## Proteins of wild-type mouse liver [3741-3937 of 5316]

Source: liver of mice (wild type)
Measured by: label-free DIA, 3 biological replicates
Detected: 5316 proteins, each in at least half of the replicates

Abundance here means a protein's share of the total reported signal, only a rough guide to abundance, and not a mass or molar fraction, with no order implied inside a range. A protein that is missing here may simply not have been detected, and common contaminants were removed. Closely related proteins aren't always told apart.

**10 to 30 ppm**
ATP-binding cassette sub-family D member 2 (Abcd2) [Q61285]
Fatty acid CoA ligase Acsl3 (Acsl3) [Q9CZW4]
Disintegrin and metalloproteinase domain-containing protein 17 (Adam17) [Q9Z0F8]
Adhesion G protein-coupled receptor L2 (Adgrl2) [Q8JZZ7]
Activity-dependent neuroprotector homeobox protein (Adnp) [Q9Z103]
Protein argonaute-1 (Ago1) [Q8CJG1]
Alkyldihydroxyacetonephosphate synthase, peroxisomal (Agps) [Q8C0I1]
Aryl hydrocarbon receptor (Ahr) [P30561]
Activator of 90 kDa heat shock protein ATPase homolog 2 (Ahsa2) [Q8N9S3]
DCC-interacting protein 13-alpha (Appl1) [Q8K3H0]
DCC-interacting protein 13-beta (Appl2) [Q8K3G9]
Rho guanine nucleotide exchange factor 10-like protein (Arhgef10l) [A2AWP8]
Rho guanine nucleotide exchange factor 16 (Arhgef16) [Q3U5C8]
AT-rich interactive domain-containing protein 1B (Arid1b) [E9Q4N7]
ADP-ribosylation factor-like protein 5A (Arl5a) [Q80ZU0]
Autophagy-related protein 2 homolog A (Atg2a) [Q6P4T0]
Copper-transporting ATPase 2 (Atp7b) [Q64446]
Probable phospholipid-transporting ATPase IIB (Atp9b) [P98195]
Carotenoid-cleaving dioxygenase, mitochondrial (Bco2) [Q99NF1]
Dehydrogenase/reductase SDR family member 6 (Bdh2) [Q8JZV9]
Bifunctional apoptosis regulator (Bfar) [Q8R079]
Biogenesis of lysosome-related organelles complex 1 subunit 5 (Bloc1s5) [Q8R015]
Bystin (Bysl) [O54825]
C1GALT1-specific chaperone 1 (C1galt1c1) [Q9JMG2]
Calmodulin-regulated spectrin-associated protein 3 (Camsap3) [Q80VC9]
Caspase-9 (Casp9) [Q8C3Q9]
Coiled-coil domain-containing protein 97 (Ccdc97) [Q9DBT3]
Macrosialin (Cd68) [P31996]
Cyclin-dependent kinase 7 (Cdk7) [Q03147]
Cyclin-dependent kinase inhibitor 1B (Cdkn1b) [P46414]
Chromodomain-helicase-DNA-binding protein 1-like (Chd1l) [Q9CXF7]
Choline kinase alpha (Chka) [O54804]
Inhibitor of nuclear factor kappa-B kinase subunit alpha (Chuk) [Q60680]
CDGSH iron-sulfur domain-containing protein 3, mitochondrial (Cisd3) [B1AR13]
Conserved oligomeric Golgi complex subunit 6 (Cog6) [Q8R3I3]
COMM domain-containing protein 4 (Commd4) [Q9CQ02]
Cytochrome c oxidase subunit 7A2-like, mitochondrial (Cox7a2l) [Q61387]
Cytoplasmic polyadenylation element-binding protein 4 (Cpeb4) [Q7TN98]
Copine-2 (Cpne2) [P59108]
Transcriptional repressor CTCF (Ctcf) [Q61164]
RNA polymerase II subunit A C-terminal domain phosphatase (Ctdp1) [Q7TSG2]
Carboxy-terminal domain RNA polymerase II polypeptide A small phosphatase 1 (Ctdsp1) [P58466]
Spliceosome-associated protein CWC27 homolog (Cwc27) [Q3TKY6]
CWF19-like protein 1 (Cwf19l1) [Q8CI33]
Cytochrome P450 2J6 (Cyp2j6) [O54750]
Dynactin subunit 4 (Dctn4) [Q8CBY8]
Probable ATP-dependent RNA helicase DDX41 (Ddx41) [Q91VN6]
Dehydrogenase/reductase SDR family member 13 (Dhrs13) [Q5SS80]
Divergent protein kinase domain 2A (Dipk2a) [Q3USZ8]
DNA methyltransferase 1-associated protein 1 (Dmap1) [Q9JI44]
Deoxynucleotidyltransferase terminal-interacting protein 2 (Dnttip2) [Q8R2M2]
Dedicator of cytokinesis protein 5 (Dock5) [B2RY04]
Dipeptidase 1 (Dpep1) [P31428]
Deoxyuridine 5'-triphosphate nucleotidohydrolase (Dut) [Q9CQ43]
RNA polymerase II elongation factor ELL (Ell) [O08856]
Autotaxin (Enpp2) [Q9R1E6]
Endoplasmic reticulum-Golgi intermediate compartment protein 2 (Ergic2) [Q9CR89]
Ecotropic viral integration site 5 protein (Evi5) [P97366]
Exocyst complex component 5 (Exoc5) [Q3TPX4]
Exocyst complex component 6B (Exoc6b) [A6H5Z3]
Exosome complex component RRP43 (Exosc8) [Q9D753]
Coagulation factor XI (F11) [Q91Y47]
Bis(5'-adenosyl)-triphosphatase (Fhit) [O89106]
Folylpolyglutamate synthase, mitochondrial (Fpgs) [P48760]
FUN14 domain-containing protein 2 (Fundc2) [Q9D6K8]
RNA-binding protein FXR2 (Fxr2) [Q9WVR4]
GRB2-associated-binding protein 1 (Gab1) [Q9QYY0]
GA-binding protein alpha chain (Gabpa) [Q00422]
Polypeptide N-acetylgalactosaminyltransferase 1 (Galnt1) [O08912]
Polypeptide N-acetylgalactosaminyltransferase 2 (Galnt2) [Q6PB93]
Guanylate-binding protein 1 (Gbp1) [Q01514]
Ganglioside-induced differentiation-associated protein 2 (Gdap2) [Q9DBL2]
Growth hormone-inducible transmembrane protein (Ghitm) [Q91VC9]
Guanine nucleotide-binding protein-like 3 (Gnl3) [Q8CI11]
Vesicle transport protein GOT1B (Golt1b) [Q9CR60]
Growth factor receptor-bound protein 14 (Grb14) [Q9JLM9]
Histidine--tRNA ligase, mitochondrial (Hars2) [Q99KK9]
Protein HGH1 homolog (Hgh1) [Q8C3I8]
Hexokinase-3 (Hk3) [Q3TRM8]
Inhibitor of Bruton tyrosine kinase (Ibtk) [Q6ZPR6]
Insulin-like growth factor-binding protein complex acid labile subunit (Igfals) [P70389]
Insulin-like growth factor-binding protein 2 (Igfbp2) [P47877]
Immunoglobulin kappa constant (Igkc) [P01837]
Inositol monophosphatase 2 (Impa2) [Q91UZ5]
Phosphatidylinositide phosphatase SAC2 (Inpp5f) [Q8CDA1]
Integrator complex subunit 13 (IntS13) [Q8QZV7]
Integrator complex subunit 4 (Ints4) [Q8CIM8]
E3 ubiquitin-protein ligase Itchy (Itch) [Q8C863]
Lipoyl synthase, mitochondrial (Lias) [Q99M04]
LLGL scribble cell polarity complex component 2 (Llgl2) [Q3TJ91]
Acyl-protein thioesterase 2 (Lypla2) [Q9WTL7]
Protein LZIC (Lzic) [Q8K3C3]
Mitotic spindle assembly checkpoint protein MAD1 (Mad1l1) [Q9WTX8]
Dual specificity mitogen-activated protein kinase kinase 6 (Map2k6) [P70236]
Microtubule-associated protein RP/EB family member 1 (Mapre1) [Q61166]
Cell surface glycoprotein MUC18 (Mcam) [Q8R2Y2]
Multiple coagulation factor deficiency protein 2 homolog (Mcfd2) [Q8K5B2]
MMS19 nucleotide excision repair protein homolog (Mms19) [Q9D071]
Macrophage-expressed gene 1 protein (Mpeg1) [A1L314]
Large ribosomal subunit protein uL13m (Mrpl13) [Q9D1P0]
Large ribosomal subunit protein bL32m (Mrpl32) [Q9DCI9]
Small ribosomal subunit protein uS12m (Mrps12) [O35680]
Myeloid differentiation primary response protein MyD88 (Myd88) [P22366]
Unconventional myosin-IXb (Myo9b) [Q9QY06]
Myoferlin (Myof) [Q69ZN7]
RNA cytidine acetyltransferase (Nat10) [Q8K224]
Nuclear cap-binding protein subunit 3 (Ncbp3) [Q8BZR9]
NADH dehydrogenase [ubiquinone] 1 beta subcomplex subunit 9 (Ndufb9) [Q9CQJ8]
NHL repeat-containing protein 3 (Nhlrc3) [Q8CCH2]
MKI67 FHA domain-interacting nucleolar phosphoprotein (Nifk) [Q91VE6]
Nuclear receptor-binding protein (Nrbp1) [Q99J45]
N-terminal Xaa-Pro-Lys N-methyltransferase 1 (Ntmt1) [Q8R2U4]
2'-5'-oligoadenylate synthase-like protein 2 (Oasl2) [Q9Z2F2]
Protein O-GlcNAcase (Oga) [Q9EQQ9]
p21-activated protein kinase-interacting protein 1 (Pak1ip1) [Q9DCE5]
Probable proline--tRNA ligase, mitochondrial (Pars2) [Q8CFI5]
Proliferating cell nuclear antigen (Pcna) [P17918]
Peroxisomal biogenesis factor 39 (Pex39) [Q9D727]
Phagosome assembly factor 1 (Phaf1) [Q922R1]
Phosphatidylinositol 5-phosphate 4-kinase type-2 beta (Pip4k2b) [Q80XI4]
1-phosphatidylinositol 4,5-bisphosphate phosphodiesterase beta-3 (Plcb3) [P51432]
RNA-binding protein PNO1 (Pno1) [Q9CPS7]
Peroxisome proliferator-activated receptor alpha (Ppara) [P23204]
RING-type E3 ubiquitin-protein ligase PPIL2 (Ppil2) [Q9D787]
Serine/threonine-protein phosphatase PP1-gamma catalytic subunit (Ppp1cc) [P63087]
Protein arginine N-methyltransferase 9 (Prmt9) [Q3U3W5]
Vitamin K-dependent protein Z (Proz) [Q9CQW3]
Protein PRRC2A (Prrc2a) [Q7TSC1]
Proteasome subunit beta type-10 (Psmb10) [O35955]
Protein tyrosine phosphatase type IVA 1 (Ptp4a1) [Q63739]
Tyrosine-protein phosphatase non-receptor type 2 (Ptpn2) [Q06180]
Putative peptidyl-tRNA hydrolase PTRHD1 (Ptrhd1) [D3Z4S3]
Ras-related protein Rab-17 (Rab17) [P35292]
GEL complex subunit OPTI (Rab5if) [Q9CQT9]
RAF proto-oncogene serine/threonine-protein kinase (Raf1) [Q99N57]
Ras-related protein Rap-2b (Rap2b) [P61226]
E3 ubiquitin-protein ligase RBBP6 (Rbbp6) [P97868]
RNA-binding protein 4 (Rbm4/Rbm4b) [Q8C7Q4]
Retinol dehydrogenase 10 (Rdh10) [Q8VCH7]
Receptor expression-enhancing protein 3 (Reep3) [Q99KK1]
RalBP1-associated Eps domain-containing protein 1 (Reps1) [O54916]
Reticulophagy regulator 2 (Retreg2) [Q6NS82]
Ras and Rab interactor 3 (Rin3) [P59729]
Ribosomal oxygenase 2 (Riox2) [Q8CD15]
E3 ubiquitin-protein ligase RMND5A (Rmnd5a) [Q80YQ8]
E3 ubiquitin-protein ligase RNF31 (Rnf31) [Q924T7]
Rho-associated protein kinase 2 (Rock2) [P70336]
Regulation of nuclear pre-mRNA domain-containing protein 1B (Rprd1b) [Q9CSU0]
Regulation of nuclear pre-mRNA domain-containing protein 2 (Rprd2) [Q6NXI6]
U3 small nucleolar RNA-interacting protein 2 (Rrp9) [Q91WM3]
RNA 3'-terminal phosphate cyclase (RtcA) [Q9D7H3]
U4/U6.U5 tri-snRNP-associated protein 1 (Sart1) [Q9Z315]
45 kDa calcium-binding protein (Sdf4) [Q61112]
Nucleoporin SEH1 (Seh1l) [Q8R2U0]
Pigment epithelium-derived factor (Serpinf1) [P97298]
SH3 domain-containing kinase-binding protein 1 (Sh3kbp1) [Q8R550]
Mitochondrial nicotinamide adenine dinucleotide transporter SLC25A51 (Slc25a51) [Q5HZI9]
Long-chain fatty acid transport protein 4 (Slc27a4) [Q91VE0]
CMP-sialic acid transporter (Slc35a1) [Q61420]
Stromal membrane-associated protein 1 (Smap1) [Q91VZ6]
Sorting nexin-17 (Snx17) [Q8BVL3]
Squalene monooxygenase (Sqle) [P52019]
SRSF protein kinase 1 (Srpk1) [O70551]
Serine/arginine-rich splicing factor 3 (Srsf3) [P84104]
Lactosylceramide alpha-2,3-sialyltransferase (St3gal5) [O88829]
Serine/threonine-protein kinase 38-like (Stk38l) [Q7TSE6]
Switch-associated protein 70 (Swap70) [Q6A028]
Ribosome quality control complex subunit TCF25 (Tcf25) [Q8R3L2]
Dimethyladenosine transferase 1, mitochondrial (Tfb1m) [Q8JZM0]
Complex I assembly factor TIMMDC1, mitochondrial (Timmdc1) [Q8BUY5]
Protein O-mannosyl-transferase TMTC3 (Tmtc3) [Q8BRH0]
TOM1-like protein 2 (Tom1l2) [Q5SRX1]
E3 ubiquitin-protein ligase TRIM56 (Trim56) [Q80VI1]
tRNA (uracil-5-)-methyltransferase homolog B (Trmt2b) [Q8BQJ6]
Pre-rRNA-processing protein TSR1 homolog (Tsr1) [Q5SWD9]
Tetratricopeptide repeat protein 19, mitochondrial (Ttc19) [Q8CC21]
Speckle targeted PIP5K1A-regulated poly(A) polymerase (Tut1) [Q8R3F9]
Thymidine phosphorylase (Tymp) [Q99N42]
Ubiquitin-associated protein 2 (Ubap2) [Q91VX2]
Ubl carboxyl-terminal hydrolase 18 (Usp18) [Q9WTV6]
U3 small nucleolar RNA-associated protein 6 homolog (Utp6) [Q8VCY6]
Vacuolar protein sorting-associated protein 33B (Vps33b) [P59016]
Actin nucleation-promoting factor WASL (Wasl) [Q91YD9]
WD repeat and FYVE domain-containing protein 3 (Wdfy3) [Q6VNB8]
Ribosome biogenesis protein WDR12 (Wdr12) [Q9JJA4]
WD repeat-containing protein 20 (Wdr20) [Q9D5R2]
WD repeat-containing protein 3 (Wdr3) [Q8BHB4]
WD repeat-containing protein 7 (Wdr7) [Q920I9]
WD repeat-containing protein 75 (Wdr75) [Q3U821]
ATPase WRNIP1 (Wrnip1) [Q91XU0]
Exportin-5 (Xpo5) [Q924C1]
Transcriptional coactivator YAP1 (Yap1) [P46938]
Palmitoyltransferase ZDHHC5 (Zdhhc5) [Q8VDZ4]
Zinc finger FYVE domain-containing protein 1 (Zfyve1) [Q810J8]
Zinc finger FYVE domain-containing protein 16 (Zfyve16) [Q80U44]
Zinc finger MIZ domain-containing protein 1 (Zmiz1) [Q6P1E1]
NFX1-type zinc finger-containing protein 1 (Znfx1) [Q8R151]